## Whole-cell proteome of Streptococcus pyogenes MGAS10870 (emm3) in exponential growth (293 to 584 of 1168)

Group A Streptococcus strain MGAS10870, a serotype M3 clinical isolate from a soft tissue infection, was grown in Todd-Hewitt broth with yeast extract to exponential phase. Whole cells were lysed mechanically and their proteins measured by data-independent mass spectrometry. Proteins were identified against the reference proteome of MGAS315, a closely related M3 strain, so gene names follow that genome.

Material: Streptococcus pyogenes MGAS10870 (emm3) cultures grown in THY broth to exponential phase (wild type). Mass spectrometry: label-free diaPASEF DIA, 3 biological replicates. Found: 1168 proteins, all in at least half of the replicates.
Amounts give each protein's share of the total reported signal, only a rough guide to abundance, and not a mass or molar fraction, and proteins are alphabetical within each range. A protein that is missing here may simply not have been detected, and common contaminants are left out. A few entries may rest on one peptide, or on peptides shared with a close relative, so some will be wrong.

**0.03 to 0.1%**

| gene | description |
| --- | --- |
| fabZ | 3-hydroxyacyl-[acyl-carrier-protein] dehydratase FabZ |
| nox.3 | Putative NADH oxidase/alkyl hydroperoxidase |
| prfC | Peptide chain release factor 3 |
| rbfA | Ribosome-binding factor A |
| rny | Ribonuclease Y |

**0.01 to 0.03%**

| symbol | protein name |
| --- | --- |
| accA | Acetyl-coenzyme A carboxylase carboxyl transferase subunit alpha |
| accC | Biotin carboxylase |
| accD | Acetyl-coenzyme A carboxylase carboxyl transferase subunit beta |
| adcA | Zinc-binding protein AdcA |
| adcR | Putative repressor protein |
| amiC | Putative amidase |
| arcC | Carbamate kinase |
| aroD | 3-dehydroquinate dehydratase |
| atpE | ATP synthase subunit c |
| atpG | ATP synthase gamma chain |
| cbf | Putative CMP-binding factor |
| cfa | cAMP factor |
| clpC | Putative endopeptidase Clp ATP-binding chain C |
| clpE | Putative ATP-dependent protease |
| clpL | Putative ATP-dependent Clp proteinase (ATP-binding subunit) |
| codY | Global transcriptional regulator CodY |
| cysS | Cysteine--tRNA ligase |
| ddl | D-alanine--D-alanine ligase |
| der | GTPase Der |
| dltD | Protein DltD |
| dnaJ | Chaperone protein DnaJ |
| dppE | Putative dipeptide ABC transporter, ATP-binding protein |
| ecfA1 | Energy-coupling factor transporter ATP-binding protein EcfA1 |
| era | GTPase Era |
| exoA | Exodeoxyribonuclease |
| fabH | Beta-ketoacyl-[acyl-carrier-protein] synthase III |
| folD | Bifunctional protein FolD |
| folE | GTP cyclohydrolase 1 |
| folK | 2-amino-4-hydroxy-6-hydroxymethyldihydropteridine pyrophosphokinase |
| folP | Dihydropteroate synthase |
| fruK | 1-phosphofructokinase |
| ftsA | Cell division protein FtsA |
| ftsY | Signal recognition particle receptor FtsY |
| gatB | Aspartyl/glutamyl-tRNA(Asn/Gln) amidotransferase subunit B |
| gatC | Glutamyl-tRNA(Gln) amidotransferase subunit C |
| glcK | Glucokinase |
| glgP | Alpha-1,4 glucan phosphorylase |
| glnR | Putative transcriptional repressor of glutamine synthetase |
| gpsA | Glycerol-3-phosphate dehydrogenase [NAD(P)+] |
| gyrA | DNA gyrase subunit A |
| gyrB | DNA gyrase subunit B |
| hasC1 | UTP--glucose-1-phosphate uridylyltransferase 1 |
| hslO | 33 kDa chaperonin |
| ileS | Isoleucine--tRNA ligase |
| isp.2 | Immunogenic secreted protein-like protein |
| khpA | RNA-binding protein KhpA |
| khpB | RNA-binding protein KhpB |
| lacA2 | Galactose-6-phosphate isomerase subunit LacA 2 |
| lacD2 | Tagatose 1,6-diphosphate aldolase 2 |
| lacE | PTS system lactose-specific EIICB component |
| lepA | Elongation factor 4 |
| luxS | S-ribosylhomocysteine lyase |
| metK | S-adenosylmethionine synthase |
| mf4 | Putative mitogenic factor-phage-associated |
| msmK | Putative multiple sugar-binding ABC transport system (ATP-binding protein) |
| msrB | Peptide methionine sulfoxide reductase MsrB |
| murA1 | UDP-N-acetylglucosamine 1-carboxyvinyltransferase 1 |
| murB | UDP-N-acetylenolpyruvoylglucosamine reductase |
| mvaS.2 | Putative 3-hydroxy-3-methylglutaryl-coenzyme A synthase |
| nadK | NAD kinase |
| nrdF.1 | Ribonucleoside-diphosphate reductase subunit beta |
| oppB | Putative oligopeptide permease |
| oppC | Putative oligopeptide permease |
| oppD | Putative oligopeptide ABC transporter, ATP-binding protein |
| opuAA | Quaternary amine transport ATP-binding protein |
| parC | DNA topoisomerase 4 subunit A |
| pbp1A | Putative penicillin-binding protein 1A |
| pbp1B | Putative penicillin-binding protein 1b |
| pbp2A | Penicillin-binding protein 2a |
| pbp2X | Putative penicillin binding protein 2X |
| pepA | Putative glutamyl-aminopeptidase |
| pepDB | Probable dipeptidase B |
| pepP | Putative aminopeptidase P, Xaa-Pro aminopeptidase |
| pheT | Phenylalanine--tRNA ligase beta subunit |
| plsX | Phosphate acyltransferase |
| prfA | Peptide chain release factor 1 |
| prfB | Peptide chain release factor 2 |
| prs1 | Ribose-phosphate pyrophosphokinase 1 |
| prs2 | Putative ribose-phosphate pyrophosphokinase 2 |
| pulA | pullulanase |
| purA | Adenylosuccinate synthetase |
| pyrG | CTP synthase |
| queA | S-adenosylmethionine:tRNA ribosyltransferase-isomerase |
| recA | Protein RecA |
| rimM | Ribosome maturation factor RimM |
| rnj1 | Ribonuclease J 1 |
| rnz | Ribonuclease Z |
| rpe | Ribulose-phosphate 3-epimerase |
| rpiA | Ribose-5-phosphate isomerase A |
| rpoD | RNA polymerase sigma factor SigA |
| rsmG | Ribosomal RNA small subunit methyltransferase G |
| scrR | Putative sucrose operon repressor |
| sdhA | L-serine dehydratase |
| sdn | Streptodornase (Sdn)-phage-associated |
| serS | Serine--tRNA ligase |
| SpyM3_0014 | Putative secreted protein |
| SpyM3_0035 | Putative acyltransferase |
| SpyM3_0105 | Uncharacterized protein |
| SpyM3_0168 | carbonic anhydrase |
| SpyM3_0188 | Uncharacterized protein |
| SpyM3_0202 | Putative amino acid ABC transporter (ATP-binding protein) |
| SpyM3_0203 | Putative glutamine-binding periplasmic protein |
| SpyM3_0212 | Iron-sulfur cluster assembly protein SufB |
| SpyM3_0225 | CRM domain-containing protein |
| SpyM3_0238 | RCK N-terminal domain-containing protein |
| SpyM3_0251 | Cytoplasmic protein |
| SpyM3_0257 | acylphosphatase |
| SpyM3_0269 | Pseudouridine synthase |
| SpyM3_0295 | Putative arsenate reductase |
| SpyM3_0313 | Nudix hydrolase domain-containing protein |
| SpyM3_0328 | Uncharacterized protein |
| SpyM3_0409 | Putative transcriptional regulator |
| SpyM3_0414 | General stress protein |
| SpyM3_0415 | Gas vesicle protein |
| SpyM3_0428 | Glutathione peroxidase |
| SpyM3_0438 | HD/PDEase domain-containing protein |
| SpyM3_0470 | Uncharacterized protein |
| SpyM3_0489 | Endonuclease/exonuclease/phosphatase domain-containing protein |
| SpyM3_0575 | Ferredoxin--NADP reductase |
| SpyM3_0644 | GTP cyclohydrolase 1 type 2 homolog |
| SpyM3_0670 | YbbR-like domain-containing protein |
| SpyM3_0756 | NodB homology domain-containing protein |
| SpyM3_0780 | Cysteine desulfurase |
| SpyM3_0797 | Probable tautomerase SpyM3_0797 |
| SpyM3_0801 | L-threonylcarbamoyladenylate synthase |
| SpyM3_0888 | Serine/threonine-protein kinase MRCK beta |
| SpyM3_0899 | Alkaline shock response membrane anchor protein AmaP |
| SpyM3_0907 | Putative amino acid ABC transporter (ATP-binding protein) |
| SpyM3_0915 | Putative transcriptional regulator (GntR family) |
| SpyM3_0916 | Putative ABC transporter (ATP-binding protein) |
| SpyM3_1044 | Putative peptidoglycan GlcNAc deacetylase |
| SpyM3_1150 | Gram-positive cocci surface proteins LPxTG domain-containing protein |
| SpyM3_1158 | Phosphoglucomutase |
| SpyM3_1162 | Cytoplasmic protein |
| SpyM3_1199 | B3/B4 tRNA-binding domain-containing protein |
| SpyM3_1226 | Phage protein |
| SpyM3_1277 | Cytoplasmic protein |
| SpyM3_1350 | Putative cI-like repressor-phage-associated |
| SpyM3_1429 | Major capsid protein |
| SpyM3_1446 | Phage protein |
| SpyM3_1470 | UPF0291 protein SpyM3_1470 |
| SpyM3_1478 | DegV domain-containing protein SpyM3_1478 |
| SpyM3_1481 | Glycine transporter domain-containing protein |
| SpyM3_1493 | Putative esterase |
| SpyM3_1496 | Putative ribosomal protein |
| SpyM3_1497 | YlxR domain-containing protein |
| SpyM3_1501 | Aminoglycoside phosphotransferase domain-containing protein |
| SpyM3_1503 | Putative ABC transporter (ATP-binding protein) |
| SpyM3_1506 | Putative transcription regulator |
| SpyM3_1536 | Putative phosphoglycerate mutase |
| SpyM3_1546 | Universal stress protein |
| SpyM3_1547 | Uncharacterized protein |
| SpyM3_1561 | NEAT domain-containing protein |
| SpyM3_1579 | Integral membrane protein |
| SpyM3_1606 | Nucleoid-associated protein SpyM3_1606 |
| SpyM3_1609 | Regulator of chromosome segregation-like C-terminal domain-containing protein |
| SpyM3_1626 | Band 7 domain-containing protein |
| SpyM3_1631 | Serine aminopeptidase S33 domain-containing protein |
| SpyM3_1636 | UPF0340 protein SpyM3_1636 |
| SpyM3_1667 | DegV domain-containing protein SpyM3_1667 |
| SpyM3_1675 | SseB protein N-terminal domain-containing protein |
| SpyM3_1685 | NADPH-dependent FMN reductase-like domain-containing protein |
| SpyM3_1706 | Putative NrdI-like protein |
| SpyM3_1736 | Putative ATP-binding cassette transporter protein |
| SpyM3_1760 | Cytoplasmic protein |
| SpyM3_1797 | Putative pre-16S rRNA nuclease |
| SpyM3_1798 | UPF0297 protein SpyM3_1798 |
| SpyM3_1843 | Transglycosylase SLT domain-containing protein |
| tgt | Queuine tRNA-ribosyltransferase |
| topA | DNA topoisomerase 1 |
| trpS | Tryptophan--tRNA ligase |
| tsaD | tRNA N6-adenosine threonylcarbamoyltransferase |
| udk | Uridine kinase |
| ung | Uracil-DNA glycosylase |
| uvrA | UvrABC system protein A |
| vacB | Ribonuclease R |
| xpt | Xanthine phosphoribosyltransferase |
| yidC1 | Membrane protein insertase YidC 1 |

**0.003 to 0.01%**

| gene | protein |
| --- | --- |
| accB | Biotin carboxyl carrier protein of acetyl-CoA carboxylase |
| acpP.1 | Acyl carrier protein |
| alr | Alanine racemase |
| asp | Putative alkaline-shock protein |
| atmB | Lipoprotein |
| atoB | acetyl-CoA C-acetyltransferase |
| cppA | Putative putative C3-degrading proteinase |
| dacA | serine-type D-Ala-D-Ala carboxypeptidase |
| dexB | Glucan 1,6-alpha-glucosidase |
| dyr | dihydrofolate reductase |
| engB | Probable GTP-binding protein EngB |
| ezrA | Septation ring formation regulator EzrA |
| fhs1 | Formate--tetrahydrofolate ligase 1 |
| flaV | Flavodoxin |
| fmt | Methionyl-tRNA formyltransferase |
| fruR | Putative fructose operon transcriptional repressor |
| glyA | Serine hydroxymethyltransferase |
| gmk | Guanylate kinase |
| hlyX | Putative hemolysin |
| htpX | Protease HtpX homolog |
| lacG | 6-phospho-beta-galactosidase |
| metN | Methionine import ATP-binding protein MetN |
| mnmG | tRNA uridine 5-carboxymethylaminomethyl modification enzyme MnmG |
| msrA.2 | Peptide methionine sulfoxide reductase MsrA |
| murC | UDP-N-acetylmuramate--L-alanine ligase |
| murM.1 | Putative peptidoglycan branched peptide synthesis protein, serine/alanine adding enzyme |
| mutS.1 | Endonuclease MutS2 |
| mutT | Putative MutT/nudix family mutator protein |
| mutX | Putative dGTP pyrophosphohydrolase |
| nadD | Probable nicotinate-nucleotide adenylyltransferase |
| nifS | Putative iron-sulfur cofactor synthesis protein |
| nrdD | Putative anaerobic ribonucleoside-triphosphate reductase |
| pepX | Xaa-Pro dipeptidyl-peptidase |
| pheS | Phenylalanine--tRNA ligase alpha subunit |
| potA | Spermidine/putrescine import ATP-binding protein PotA |
| psr | Regulatory protein MsrR |
| pstB1 | Phosphate import ATP-binding protein PstB 1 |
| pstB2 | Phosphate import ATP-binding protein PstB 2 |
| pstS | Phosphate-binding protein |
| purR | Putative purine operon repressor |
| pyrH | Uridylate kinase |
| rex | Redox-sensing transcriptional repressor Rex |
| rgpDc | Putative ABC-transporter (ATP-binding protein) |
| rgpFc | Alpha-L-Rha alpha-1,3-L-rhamnosyltransferase |
| rpoY | DNA-directed RNA polymerase subunit epsilon |
| rqcP | RQC P-site tRNA stabilizing factor |
| rsfS | Ribosomal silencing factor RsfS |
| scrB | Sucrose-6-phosphate hydrolase |
| secY | Protein translocase subunit SecY |
| sipC | Signal peptidase I |
| ska | Streptokinase A |
| SpyM3_0009 | Uncharacterized protein |
| SpyM3_0034 | MORN repeat protein |
| SpyM3_0095 | tRNA-dihydrouridine synthase |
| SpyM3_0208 | Probable ABC transporter ATP-binding protein SpyM3_0208 |
| SpyM3_0209 | Uncharacterized protein |
| SpyM3_0243 | DUF177 domain-containing protein |
| SpyM3_0288 | UPF0298 protein SpyM3_0288 |
| SpyM3_0308 | Thoeris anti-defense 2-like domain-containing protein |
| SpyM3_0310 | NAD-dependent oxidoreductase |
| SpyM3_0317 | Manganese transport regulator |
| SpyM3_0332 | 67 kDa Myosin-crossreactive streptococcal antigen |
| SpyM3_0363 | Putative sugar transferase |
| SpyM3_0417 | Putative protease |
| SpyM3_0418 | Putative protease |
| SpyM3_0423 | Cys-tRNA(Pro)/Cys-tRNA(Cys) deacylase |
| SpyM3_0436 | Sugar-phosphatase |
| SpyM3_0462 | Nucleotide-binding protein SpyM3_0462 |
| SpyM3_0515 | Putative ABC transporter |
| SpyM3_0528 | Sulfatase N-terminal domain-containing protein |
| SpyM3_0529 | Putative glycosyl transferase |
| SpyM3_0531 | Uncharacterized protein |
| SpyM3_0555 | Putative capsular polysaccharide biosynthesis regulatory protein |
| SpyM3_0557 | Pseudouridine synthase |
| SpyM3_0565 | ABC transporter (ATP-binding protein) |
| SpyM3_0585 | Transposase |
| SpyM3_0643 | SAM-dependent methyltransferase |
| SpyM3_0773 | Class B acid phosphatase |
| SpyM3_0812 | VOC domain-containing protein |
| SpyM3_0817 | Ribosome biogenesis GTPase A |
| SpyM3_0898 | Small integral membrane protein |
| SpyM3_0906 | Putative amino acid ABC transporter, periplasmic amino acid-binding protein |
| SpyM3_1024 | Uncharacterized RNA methyltransferase SpyM3_1024 |
| SpyM3_1039 | GAF domain-containing protein |
| SpyM3_1075 | Putative 1-acylglycerol-3-phosphate O-acyltransferase |
| SpyM3_1185 | Transcriptional regulator |
| SpyM3_1192 | Putative Xaa-His dipeptidase |
| SpyM3_1212 | Phage protein |
| SpyM3_1227 | Phage protein |
| SpyM3_1258 | Phage protein |
| SpyM3_1271 | Putative oxidoreductase |
| SpyM3_1424 | Tail protein |
| SpyM3_1430 | Capsid and scaffold protein |
| SpyM3_1477 | Lipoprotein |
| SpyM3_1545 | alanine transaminase |
| SpyM3_1573 | Alkaline shock protein |
| SpyM3_1605 | Putative repressor |
| SpyM3_1693 | Putative transport accessory protein |
| SpyM3_1759 | Putative translation initiation inhibitor |
| SpyM3_1762 | TcaA 4th domain-containing protein |
| SpyM3_1795 | DUF2079 domain-containing protein |
| SpyM3_1854 | Uncharacterized protein |
| sunL | 16S rRNA (cytosine(967)-C(5))-methyltransferase |
| thiI | Probable tRNA sulfurtransferase |
| thyA | Thymidylate synthase |
| trhO | tRNA uridine(34) hydroxylase |
| trmB | tRNA (guanine-N(7)-)-methyltransferase |
| udp | Uridine phosphorylase |
| uvrC | UvrABC system protein C |